# Proximity labelling with full-length ZFP57 fused to TurboID versus nuclear TurboID in mouse embryonic stem cells

ZFP57 is a KRAB zinc-finger protein that recognises a methylated hexanucleotide motif at imprinting control regions. It recruits corepressors that maintain DNA methylation and H3K9 methylation on the methylated allele. Full-length ZFP57 was fused to the biotin ligase TurboID in mouse embryonic stem cells. Cells were given biotin for 12 hours, and biotinylated nuclear proteins were captured on streptavidin and compared with those from a nuclear TurboID alone.

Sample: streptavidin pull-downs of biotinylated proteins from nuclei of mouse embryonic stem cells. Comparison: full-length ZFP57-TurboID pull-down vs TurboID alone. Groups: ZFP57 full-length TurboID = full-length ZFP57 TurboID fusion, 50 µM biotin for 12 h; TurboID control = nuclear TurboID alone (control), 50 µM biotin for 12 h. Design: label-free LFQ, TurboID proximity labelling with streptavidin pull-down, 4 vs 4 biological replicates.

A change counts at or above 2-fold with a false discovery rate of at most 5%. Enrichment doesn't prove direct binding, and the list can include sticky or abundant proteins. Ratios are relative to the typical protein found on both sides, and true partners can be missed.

Of 359 proteins tested, 87 were enriched.

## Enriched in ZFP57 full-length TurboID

| gene | accession | name | fold | consistent replicates | q |
| --- | --- | --- | --- | --- | --- |
| Haus6 | Q6NV99 | HAUS augmin-like complex, subunit 6 | 91x | 4/4 | 5e-06 |
| Trim28 | Q62318 | Transcription intermediary factor 1-beta | 68x | 4/4 | 2e-08 |
| Smarcad1 | Q04692 | SWI/SNF-related matrix-associated actin-dependent regulator of chromatin subfamily A containing DEAD/H box 1 | 33x | 4/4 | 9e-06 |
| Trim33 | Q99PP7 | E3 ubiquitin-protein ligase TRIM33 | 30x | 4/4 | 7e-06 |
| Hells | Q60848 | Lymphocyte-specific helicase | 23x | 4/4 | 4e-08 |
| Trim24 | Q64127 | Transcription intermediary factor 1-alpha | 23x | 4/4 | 4e-08 |
| Set | Q9EQU5 | Protein SET | 22x | 4/4 | 3e-07 |
| Ranbp2 | Q9ERU9 | E3 SUMO-protein ligase RanBP2 | 20x | 4/4 | 2e-05 |
| Bptf | A2A654 | Bromodomain PHD finger transcription factor | 13x | 4/4 | 9e-07 |
| Supt16h | Q920B9 | FACT complex subunit SPT16 | 11x | 3/3 | 2e-05 |
| Cbx3 | P23198 | Chromobox protein homolog 3 | 10x | 4/4 | 5e-07 |
| Agfg1 | Q8K2K6 | Arf-GAP domain and FG repeat-containing protein 1 | 8.6x | 4/4 | 9e-05 |
| Smchd1 | Q6P5D8 | Structural maintenance of chromosomes flexible hinge domain-containing protein 1 | 8.5x | 3/3 | 0.0002 |
| Luc7l2 | Q7TNC4 | Putative RNA-binding protein Luc7-like 2 | 7.2x | 4/4 | 2e-05 |
| Hcfc1 | Q61191 | Host cell factor 1 | 7.2x | 4/4 | 1e-06 |
| Gpatch1 | Q9DBM1 | G patch domain-containing protein 1 | 7.1x | 4/4 | 0.0002 |
| Rsf1 | E9PWW9 | Remodeling and spacing factor 1 | 6.7x | 4/4 | 0.001 |
| Morc3 | F7BJB9 | MORC family CW-type zinc finger protein 3 | 6.3x | 4/4 | 1e-05 |
| Hmces | Q8R1M0 | Abasic site processing protein HMCES | 6.2x | 2/2 | 0.0001 |
| Xrcc1 | Q60596 | DNA repair protein XRCC1 | 6.1x | 2/2 | 8e-06 |
| Sbno1 | Q689Z5 | Protein strawberry notch homolog 1 | 5.9x | 4/4 | 7e-05 |
| Zfp600 | A2A7V0 | Zinc finger protein 600 | 5.7x | 4/4 | 7e-06 |
| Med15 | Q924H2 | Mediator of RNA polymerase II transcription subunit 15 | 5.4x | 3/3 | 0.0007 |
| Lin54 | Q571G4 | Protein lin-54 homolog | 5.2x | 3/3 | 0.002 |
| Gtf2i | Q9ESZ8 | General transcription factor II-I | 4.7x | 4/4 | 0.0002 |
| Eps15l1 | Q60902 | Epidermal growth factor receptor substrate 15-like 1 | 4.4x | 3/3 | 0.0002 |
| Chaf1a | Q9QWF0 | Chromatin assembly factor 1 subunit A | 4.4x | 4/4 | 1e-05 |
| Msh6 | P54276 | DNA mismatch repair protein Msh6 | 4.4x | 4/4 | 7e-06 |
| Morc1 | Q9WVL5 | MORC family CW-type zinc finger protein 1 | 4.3x | 3/3 | 4e-05 |
| H2ac20/Hist2h2aa1 | Q64523 | Histone H2A type 2-C | 4.3x | 3/3 | 0.01 |
| Zfp280b | Q505F4 | Zinc finger protein 280B | 4.3x | 2/2 | 0.0001 |
| Ska3 | Q8C263 | SKA complex subunit 3 | 4.2x | 4/4 | 2e-05 |
| Kpna3 | O35344 | Importin subunit alpha-4 | 4.1x | 3/3 | 0.02 |
| Tet2 | Q4JK59 | Methylcytosine dioxygenase TET2 | 4x | 4/4 | 3e-06 |
| Cul4b | A2A432 | Cullin-4B | 4x | 4/4 | 0.0004 |
| Arglu1 | Q3UL36 | Arginine and glutamate-rich protein 1 | 4x | 4/4 | 0.01 |
| Hist1h2bp/H2bc12/H2bc4/… | Q8CGP2 | Histone H2B type 1-P | 3.8x | 4/4 | 0.02 |
| Znf532 | Q6NXK2 | Zinc finger protein 532 | 3.8x | 3/3 | 0.0001 |
| Kdm4c | Q8VCD7 | Lysine-specific demethylase 4C | 3.7x | 3/3 | 0.0002 |
| Yeats2 | Q3TUF7 | YEATS domain-containing protein 2 | 3.4x | 3/3 | 0.0001 |
| Smarcal1 | Q8BJL0 | SWI/SNF-related matrix-associated actin-dependent regulator of chromatin subfamily A-like protein 1 | 3.4x | 2/2 | 0.002 |
| Senp6 | Q6P7W0 | Sentrin-specific protease 6 | 3.4x | 2/2 | 0.0002 |
| Znf280d | Q68FE8 | Zinc finger protein 280D | 3.4x | 3/3 | 0.0009 |
| Ubap2 | Q91VX2 | Ubiquitin-associated protein 2 | 3.3x | 2/2 | 0.0005 |
| Smarca5 | Q91ZW3 | SWI/SNF-related matrix-associated actin-dependent regulator of chromatin subfamily A member 5 | 3.3x | 4/4 | 9e-05 |
| Sall4 | Q8BX22 | Sal-like protein 4 | 3.3x | 4/4 | 0.004 |
| Ep400 | Q8CHI8 | E1A-binding protein p400 | 3.2x | 3/3 | 0.001 |
| Sugp2 | Q8CH09 | SURP and G-patch domain-containing protein 2 | 3.2x | 2/2 | 6e-05 |
| Tmpo | Q61033 | Lamina-associated polypeptide 2, isoforms alpha/zeta | 3.2x | 4/4 | 2e-05 |
| Pds5a | Q6A026 | Sister chromatid cohesion protein PDS5 homolog A | 3.2x | 2/2 | 0.001 |
| H4c1 | P62806 | Histone H4 | 3.1x | 4/4 | 0.01 |
| Gon4l | Q9DB00 | GON-4-like protein | 3x | 3/3 | 0.01 |
| Orc3 | Q9JK30 | Origin recognition complex subunit 3 | 3x | 3/3 | 0.0001 |
| Mybl2 | P48972 | Myb-related protein B | 3x | 3/3 | 0.0002 |
| Znf609 | Q8BZ47 | Zinc finger protein 609 | 3x | 4/4 | 0.006 |
| Washc2 | Q6PGL7 | WASH complex subunit 2 | 2.9x | 3/3 | 7e-05 |
| Anln | Q8K298 | Anillin | 2.8x | 4/4 | 4e-05 |
| Resf1 | Q5DTW7 | Retroelement silencing factor 1 | 2.8x | 4/4 | 0.002 |
| Nbn | Q9R207 | Nibrin | 2.6x | 4/4 | 6e-05 |
| H3-3a/H3c2/H3c1/… | P84244 | Histone H3.3 | 2.6x | 2/2 | 0.003 |
| Tasor2 | Q5DTT3 | Protein TASOR 2 | 2.6x | 2/2 | 0.0005 |
| Chd4 | Q6PDQ2 | Chromodomain-helicase-DNA-binding protein 4 | 2.5x | 4/4 | 0.0003 |
| Tdrp | Q8C5P7 | Testis development-related protein | 2.5x | 4/4 | 0.001 |
| Ints12 | Q9D168 | Integrator complex subunit 12 | 2.5x | 4/4 | 0.005 |
| Kif4 | P33174 | Chromosome-associated kinesin KIF4 | 2.4x | 4/4 | 0.0002 |
| Znf280c | Q6P3Y5 | Zinc finger protein 280C | 2.4x | 3/3 | 0.003 |
| Nipbl | Q6KCD5 | Nipped-B-like protein | 2.4x | 4/4 | 0.002 |
| Chd8 | Q09XV5 | Chromodomain-helicase-DNA-binding protein 8 | 2.3x | 4/4 | 0.0001 |
| Brca1 | P48754 | Breast cancer type 1 susceptibility protein homolog | 2.3x | 4/4 | 0.003 |
| Stmn2 | P55821 | Stathmin-2 | 2.2x | 2/2 | 0.003 |
| Wapl | Q65Z40 | Wings apart-like protein homolog | 2.2x | 4/4 | 0.008 |
| Ddx46 | Q569Z5 | Probable ATP-dependent RNA helicase DDX46 | 2.2x | 4/4 | 3e-05 |
| Sap130 | Q8BIH0 | Histone deacetylase complex subunit SAP130 | 2.2x | 3/3 | 0.004 |
| Kifc5b | E9PUA5 | Kinesin-like protein | 2.2x | 4/4 | 0.004 |
| Ccdc174 | Q3U155 | Coiled-coil domain-containing protein 174 | 2.1x | 3/3 | 0.003 |
| Papolg | Q6PCL9 | Poly(A) polymerase gamma | 2.1x | 2/2 | 0.006 |
| Phf3 | B2RQG2 | PHD finger protein 3 | 2.1x | 4/4 | 0.0002 |
| Mre11 | Q61216 | Double-strand break repair protein MRE11 | 2.1x | 2/2 | 0.01 |
| Rmi1 | Q9D4G9 | RecQ-mediated genome instability protein 1 | 2.1x | 2/2 | 0.008 |
| Crebbp | P45481 | Histone lysine acetyltransferase CREBBP | 2x | 4/4 | 0.008 |
| Ehmt1 | Q5DW34 | Histone-lysine N-methyltransferase EHMT1 | 2x | 2/2 | 0.006 |
| Cdk13 | Q69ZA1 | Cyclin-dependent kinase 13 | 2x | 3/3 | 0.005 |
| Parp1 | P11103 | Poly [ADP-ribose] polymerase 1 | 2x | 4/4 | 0.02 |
| Champ1 | Q8K327 | Chromosome alignment-maintaining phosphoprotein 1 | 2x | 4/4 | 0.0001 |
| Luc7l | Q9CYI4 | Putative RNA-binding protein Luc7-like 1 | 2x | 3/3 | 0.02 |

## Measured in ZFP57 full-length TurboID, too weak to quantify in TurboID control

| gene | accession | name | replicates detected |
| --- | --- | --- | --- |
| Xab2 | Q9DCD2 | Pre-mRNA-splicing factor SYF1 | 4/4 |
| Zfp57 | Q8C6P8 | Zinc finger protein 57 | 4/4 |

TRIM28 (KAP1), the scaffold that KRAB zinc-finger proteins recruit, is among the most enriched proteins. The heterochromatin factors CBX3, SMARCAD1, HELLS, MORC3 and SMCHD1 are also enriched. All of these are linked to silencing through H3K9 or DNA methylation. Enrichment in proximity labelling reflects nearness to the bait within a short radius, not necessarily direct binding. The four replicates per group are technical replicates (parallel cultures of one cell line), not independent biological samples.